MAPK7 (Mitogen-activated protein kinase), Chlorocebus sabaeus

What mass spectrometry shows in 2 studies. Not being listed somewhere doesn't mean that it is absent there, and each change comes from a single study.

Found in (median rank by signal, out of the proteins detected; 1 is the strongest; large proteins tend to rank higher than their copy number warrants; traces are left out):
* COS-7 cells [#3600 of 7900 (1 study)]
* Vero E6 cells (Chlorocebus sabaeus with Severe acute respiratory syndrome coronavirus 2) [#3700 of 6100 (1 study)]
* Vero E6 cells [#3900 of 6100 (1 study)]